== Gallus gallus PYCR1 (Pyrroline-5-carboxylate reductase) [A0A1D5PKK0] ==

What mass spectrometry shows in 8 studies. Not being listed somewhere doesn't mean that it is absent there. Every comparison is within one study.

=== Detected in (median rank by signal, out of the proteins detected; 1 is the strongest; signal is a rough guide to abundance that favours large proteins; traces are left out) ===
- DT40 cells: #320 of 4100 (1 study)
- midbrain: #700 of 5800 (1 study)
- chondrogenic micromass culture: #870 of 5900 (1 study)
- bursa of Fabricius (Gallus gallus with Reticuloendotheliosis virus): #1200 of 5600 (1 study)
- embryonic fibroblasts: #1000 of 2300 (1 study)
- brain: #1900 of 6300 (1 study)
- liver: #3700 of 5300 (1 study)

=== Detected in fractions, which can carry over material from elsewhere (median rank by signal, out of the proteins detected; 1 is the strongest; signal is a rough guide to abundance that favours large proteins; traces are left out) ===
- DT40 cells, chromatin: #1500 of 5700 (1 study)

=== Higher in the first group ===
- day 15 vs day 1 of chondrogenic culture — chondrogenic micromass cultures from chicken embryonic limb bud chondroprogenitor cells — 3.2× (n=3)
- day 6 vs day 1 of chondrogenic culture — chondrogenic micromass cultures from chicken embryonic limb bud chondroprogenitor cells — 2.1× (n=3)

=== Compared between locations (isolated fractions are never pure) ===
- migrasomes (trypsin) vs cell body — Gallus gallus embryo cells — 2.6× higher (n=2)